# Oryza sativa P0453E03.109 (Os07g0661700 protein) [A3BN37]

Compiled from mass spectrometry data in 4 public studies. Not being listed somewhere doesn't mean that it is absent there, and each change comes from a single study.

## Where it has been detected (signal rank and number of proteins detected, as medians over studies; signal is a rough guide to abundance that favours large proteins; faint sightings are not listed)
  cultured cells [rank 1200 of 1900 (1 study)]
  seedling [rank 2900 of 4200 (1 study)]
  leaf [rank 4100 of 7500 (1 study)]
  seed [rank 3700 of 6000 (1 study)]